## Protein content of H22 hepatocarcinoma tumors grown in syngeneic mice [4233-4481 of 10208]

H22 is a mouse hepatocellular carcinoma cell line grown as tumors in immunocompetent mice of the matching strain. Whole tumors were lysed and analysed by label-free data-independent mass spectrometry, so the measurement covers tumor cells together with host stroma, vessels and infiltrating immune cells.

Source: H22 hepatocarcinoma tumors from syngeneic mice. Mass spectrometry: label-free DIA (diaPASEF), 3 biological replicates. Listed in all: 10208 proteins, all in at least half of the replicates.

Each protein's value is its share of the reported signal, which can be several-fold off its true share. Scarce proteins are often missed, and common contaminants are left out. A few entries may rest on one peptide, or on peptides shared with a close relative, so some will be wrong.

Gene	Protein name	Share (ppm)
Usp8	Ubiquitin carboxyl-terminal hydrolase 8	19
Lrrc8d	Volume-regulated anion channel subunit LRRC8D	19
Ngly1	Peptide-N(4)-(N-acetyl-beta-glucosaminyl)asparagine amidase	19
Hax1	HCLS1-associated protein X-1	19
Lage3	EKC/KEOPS complex subunit Lage3	19
Ehbp1l1	EH domain-binding protein 1-like protein 1	19
Mrps10	Small ribosomal subunit protein uS10m	19
Rab27a	Ras-related protein Rab-27A	19
Cnot7	CCR4-NOT transcription complex subunit 7	19
Spart	Spartin	19
Mrpl3	Large ribosomal subunit protein uL3m	19
Plvap	Plasmalemma vesicle-associated protein	19
Ints6	Integrator complex subunit 6	19
Ptprj	Receptor-type tyrosine-protein phosphatase eta	19
Rnf7	RING-box protein 2	19
Echdc1	Ethylmalonyl-CoA decarboxylase	19
Phactr4	Phosphatase and actin regulator 4	19
Rfc5	Replication factor C subunit 5	19
Tmem9b	Transmembrane protein 9B	19
Zbtb8os	Protein archease	19
Notch3	Neurogenic locus notch homolog protein 3	19
Morc2a	ATPase MORC2A	19
Unc93b1	Protein unc-93 homolog B1	19
Hectd3	E3 ubiquitin-protein ligase HECTD3	19
Pc	Pyruvate carboxylase, mitochondrial	19
Mkln1	Muskelin	19
Med14	Mediator of RNA polymerase II transcription subunit 14	19
Yars2	Tyrosine--tRNA ligase, mitochondrial	19
C1s1	Complement C1s-1 subcomponent	19
P01756	Ig heavy chain V region MOPC 104E	19
Polr1d	DNA-directed RNA polymerases I and III subunit RPAC2	19
Nol7	U3 small nucleolar RNA-associated protein NOL7	19
Cbr1	Carbonyl reductase [NADPH] 1	19
Maea	E3 ubiquitin-protein transferase MAEA	19
Hdac6	Protein deacetylase HDAC6	19
Myh7b	Myosin-7B	19
Bmp1	Bone morphogenetic protein 1	19
Lman2l	VIP36-like protein	19
Prxl2b	Prostamide/prostaglandin F synthase	19
Nfam1	NFAT activation molecule 1	19
Iqgap2	Ras GTPase-activating-like protein IQGAP2	19
Eif4a2	Eukaryotic initiation factor 4A-II	19
Rnaseh2b	Ribonuclease H2 subunit B	19
Pnpo	Pyridoxine-5'-phosphate oxidase	19
Egln1	Egl nine homolog 1	19
Vcan	Versican core protein	19
Edc3	Enhancer of mRNA-decapping protein 3	19
Sumf1	Formylglycine-generating enzyme	19
Ndc1	Nucleoporin NDC1	19
Tbc1d1	TBC1 domain family member 1	19
Rragc	Ras-related GTP-binding protein C	19
Msra	Mitochondrial peptide methionine sulfoxide reductase	19
Cd38	ADP-ribosyl cyclase/cyclic ADP-ribose hydrolase 1	19
Il16	Pro-interleukin-16	19
Eri1	3'-5' exoribonuclease 1	19
Q8C0X8	Sperm motility kinase X	19
Dpt	Dermatopontin	19
Arl6ip6	ADP-ribosylation factor-like protein 6-interacting protein 6	19
Tubgcp2	Gamma-tubulin complex component 2	19
Mrpl30	Large ribosomal subunit protein uL30m	19
Coq5	2-methoxy-6-polyprenyl-1,4-benzoquinol methylase, mitochondrial	19
Tbcc	Tubulin-specific chaperone C	19
Syvn1	E3 ubiquitin-protein ligase synoviolin	19
Tbc1d9b	TBC1 domain family member 9B	19
Ptrhd1	Putative peptidyl-tRNA hydrolase PTRHD1	19
Hras	GTPase HRas	19
Pip4p1	Type 1 phosphatidylinositol 4,5-bisphosphate 4-phosphatase	19
Pold3	DNA polymerase delta subunit 3	19
Tpcn1	Two pore calcium channel protein 1	18
Pih1d1	PIH1 domain-containing protein 1	18
Snf8	Vacuolar-sorting protein SNF8	18
Uxt	Protein UXT	18
Alox15	Polyunsaturated fatty acid lipoxygenase ALOX15	18
Wdr44	WD repeat-containing protein 44	18
Fancd2	Fanconi anemia group D2 protein homolog	18
Foxk2	Forkhead box protein K2	18
Pitpnc1	Cytoplasmic phosphatidylinositol transfer protein 1	18
Jpt2	Jupiter microtubule associated homolog 2	18
Med13l	Mediator of RNA polymerase II transcription subunit 13-like	18
Mitd1	MIT domain-containing protein 1	18
Ca5b	Carbonic anhydrase 5B, mitochondrial	18
Lrch4	Leucine-rich repeat and calponin homology domain-containing protein 4	18
Snip1	Smad nuclear-interacting protein 1	18
Nab2	NGFI-A-binding protein 2	18
Commd7	COMM domain-containing protein 7	18
Atg5	Autophagy protein 5	18
Mau2	MAU2 chromatid cohesion factor homolog	18
Sars2	Serine--tRNA ligase, mitochondrial	18
Aldh6a1	Methylmalonate-semialdehyde/malonate-semialdehyde dehydrogenase [acylating], mitochondrial	18
Trim33	E3 ubiquitin-protein ligase TRIM33	18
Sh3kbp1	SH3 domain-containing kinase-binding protein 1	18
Slc38a10	Solute carrier family 38 member 10	18
Myo5b	Unconventional myosin-Vb	18
Tmco6	Transmembrane and coiled-coil domain-containing protein 6	18
Emilin1	EMILIN-1	18
Mettl16	RNA N(6)-adenosine-methyltransferase METTL16	18
Cd82	CD82 antigen	18
Rbbp6	E3 ubiquitin-protein ligase RBBP6	18
Zc3h18	Zinc finger CCCH domain-containing protein 18	18
Stk38	Serine/threonine-protein kinase 38	18
Ubl3	Ubiquitin-like protein 3	18
Ube2s	Ubiquitin-conjugating enzyme E2 S	18
Clgn	Calmegin	18
Ehmt2	Histone-lysine N-methyltransferase EHMT2	18
Mcpt1	Mast cell protease 1	18
Ate1	Arginyl-tRNA--protein transferase 1	18
Ncor1	Nuclear receptor corepressor 1	18
Rhoq	Rho-related GTP-binding protein RhoQ	18
Grn	Progranulin	18
Ltbp2	Latent-transforming growth factor beta-binding protein 2	18
Chmp6	Charged multivesicular body protein 6	18
Mettl26	Methyltransferase-like 26	18
Gyg1	Glycogenin-1	18
Rap2b	Ras-related protein Rap-2b	18
Timm21	Mitochondrial import inner membrane translocase subunit Tim21	18
Cd109	CD109 antigen	18
Gaa	Lysosomal alpha-glucosidase	18
Cd84	SLAM family member 5	18
Galk2	N-acetylgalactosamine kinase	18
Fcf1	rRNA-processing protein FCF1 homolog	18
Slx9	Ribosome biogenesis protein SLX9 homolog	18
Pmvk	Phosphomevalonate kinase	18
Smg9	Nonsense-mediated mRNA decay factor SMG9	18
Oxsm	3-oxoacyl-[acyl-carrier-protein] synthase, mitochondrial	18
Cep63	Centrosomal protein of 63 kDa	18
Mtmr9	Myotubularin-related protein 9	18
Vcpip1	Deubiquitinating protein VCPIP1	18
Trappc2l	Trafficking protein particle complex subunit 2-like protein	18
Pdpk1	3-phosphoinositide-dependent protein kinase 1	18
Bet1	BET1 homolog	18
Cog3	Conserved oligomeric Golgi complex subunit 3	18
Ifi202	Interferon-activable protein 202	18
Gtf3c1	General transcription factor 3C polypeptide 1	18
Slc30a9	Proton-coupled zinc antiporter SLC30A9, mitochondrial	18
Utp23	rRNA-processing protein UTP23 homolog	18
Zc3h14	Zinc finger CCCH domain-containing protein 14	18
Nfkb1	Nuclear factor NF-kappa-B p105 subunit	18
Tax1bp1	Tax1-binding protein 1 homolog	18
Trappc6b	Trafficking protein particle complex subunit 6B	18
Znf592	Zinc finger protein 592	18
Atg16l1	Autophagy-related protein 16-1	18
Gpd1	Glycerol-3-phosphate dehydrogenase [NAD(+)], cytoplasmic	18
Fastkd2	FAST kinase domain-containing protein 2, mitochondrial	18
Wapl	Wings apart-like protein homolog	18
Heatr5b	HEAT repeat-containing protein 5B	18
Cmbl	Carboxymethylenebutenolidase homolog	18
Pcdh18	Protocadherin 18	18
Tor1b	Torsin-1B	18
Col18a1	Collagen alpha-1(XVIII) chain	18
Tmlhe	Trimethyllysine dioxygenase, mitochondrial	18
Golga3	Golgin subfamily A member 3	18
Nos2	Nitric oxide synthase, inducible	18
Kif15	Kinesin-like protein KIF15	18
Lrrc41	Leucine-rich repeat-containing protein 41	18
Trmt2a	tRNA (uracil-5-)-methyltransferase homolog A	18
Abcc2	ATP-binding cassette sub-family C member 2	18
Nat2	Arylamine N-acetyltransferase 2	18
Atp9b	Probable phospholipid-transporting ATPase IIB	18
Lrrc8a	Volume-regulated anion channel subunit LRRC8A	18
Fam177a1	Protein FAM177A1	18
Slc35c1	GDP-fucose transporter 1	18
Ikbkb	Inhibitor of nuclear factor kappa-B kinase subunit beta	18
Lemd3	Inner nuclear membrane protein Man1	18
Mnd1	Meiotic nuclear division protein 1 homolog	18
Lcp2	Lymphocyte cytosolic protein 2	18
Tep1	Telomerase protein component 1	18
Riok2	Serine/threonine-protein kinase RIO2	18
Ptma	Prothymosin alpha	18
Utp14a	U3 small nucleolar RNA-associated protein 14 homolog A	18
Rif1	Telomere-associated protein RIF1	18
Kiaa0319l	Dyslexia-associated protein KIAA0319-like protein	18
Elf2	ETS-related transcription factor Elf-2	18
Dysf	Dysferlin	18
Fermt2	Fermitin family homolog 2	18
Mcat	Malonyl-CoA-acyl carrier protein transacylase, mitochondrial	18
Cetn2	Centrin-2	18
Arhgap10	Rho GTPase-activating protein 10	18
Hck	Tyrosine-protein kinase HCK	18
Kct2	Keratinocyte-associated transmembrane protein 2	18
Rbm4	RNA-binding protein 4	18
Ccdc9	Coiled-coil domain-containing protein 9	18
Endog	Endonuclease G, mitochondrial	18
Micos13	MICOS complex subunit MIC13	18
Tut7	Terminal uridylyltransferase 7	18
Aspm	Abnormal spindle-like microcephaly-associated protein homolog	18
Nhsl3	NHS-like protein 3	18
Itsn1	Intersectin-1	17
Pex16	Peroxisomal membrane protein PEX16	17
Rictor	Rapamycin-insensitive companion of mTOR	17
Akap10	A-kinase anchor protein 10, mitochondrial	17
F5	Coagulation factor V	17
Pelo	Protein pelota homolog	17
Aifm1	Apoptosis-inducing factor 1, mitochondrial	17
Nt5dc1	5'-nucleotidase domain-containing protein 1	17
C1galt1	Glycoprotein-N-acetylgalactosamine 3-beta-galactosyltransferase 1	17
Rnf128	E3 ubiquitin-protein ligase RNF128	17
Aifm2	Ferroptosis suppressor protein 1	17
S1pr1	Sphingosine 1-phosphate receptor 1	17
Cyp7b1	Cytochrome P450 7B1	17
Wac	WW domain-containing adapter protein with coiled-coil	17
Fkbp8	Peptidyl-prolyl cis-trans isomerase FKBP8	17
P18524	Ig heavy chain V region RF	17
Shcbp1	SHC SH2 domain-binding protein 1	17
Mrps26	Small ribosomal subunit protein mS26	17
Loxhd1	Lipoxygenase homology domain-containing protein 1	17
Tppp3	Tubulin polymerization-promoting protein family member 3	17
Wipi1	WD repeat domain phosphoinositide-interacting protein 1	17
Ythdf1	YTH domain-containing family protein 1	17
Nemp1	Nuclear envelope integral membrane protein 1	17
Lztfl1	Leucine zipper transcription factor-like protein 1	17
Wls	Protein wntless homolog	17
Rpp14	Ribonuclease P protein subunit p14	17
Tarbp2	RISC-loading complex subunit TARBP2	17
Pcnx4	Pecanex-like protein 4	17
Sipa1	Signal-induced proliferation-associated protein 1	17
Ggta1	N-acetyllactosaminide alpha-1,3-galactosyltransferase	17
Kdm3b	Lysine-specific demethylase 3B	17
Rab12	Ras-related protein Rab-12	17
Tnfaip8	Tumor necrosis factor alpha-induced protein 8	17
Pomp	Proteasome maturation protein	17
Arhgap25	Rho GTPase-activating protein 25	17
Casp1	Caspase-1	17
Itch	E3 ubiquitin-protein ligase Itchy	17
Eml3	Echinoderm microtubule-associated protein-like 3	17
Gzma	Granzyme A	17
Fmo5	Flavin-containing monooxygenase 5	17
Steap4	Metalloreductase STEAP4	17
Ndufaf5	Arginine-hydroxylase NDUFAF5, mitochondrial	17
Isoc2a	Isochorismatase domain-containing protein 2A	17
Dst	Dystonin	17
Atp11c	Phospholipid-transporting ATPase 11C	17
Orc3	Origin recognition complex subunit 3	17
Tbk1	Serine/threonine-protein kinase TBK1	17
Ints2	Integrator complex subunit 2	17
Ceacam1	Cell adhesion molecule CEACAM1	17
Gtf2e2	General transcription factor IIE subunit 2	17
Ubr1	E3 ubiquitin-protein ligase UBR1	17
Ogfr	Opioid growth factor receptor	17
Dcun1d5	DCN1-like protein 5	17
Ndufaf1	Complex I intermediate-associated protein 30, mitochondrial	17
Dock8	Dedicator of cytokinesis protein 8	17
Nefm	Neurofilament medium polypeptide	17
Wipf1	WAS/WASL-interacting protein family member 1	17
Limd1	LIM domain-containing protein 1	17
Prkacb	cAMP-dependent protein kinase catalytic subunit beta	17
Adnp	Activity-dependent neuroprotector homeobox protein	17
Coil	Coilin	17
Slc25a51	Mitochondrial nicotinamide adenine dinucleotide transporter SLC25A51	17
Rfk	Riboflavin kinase	17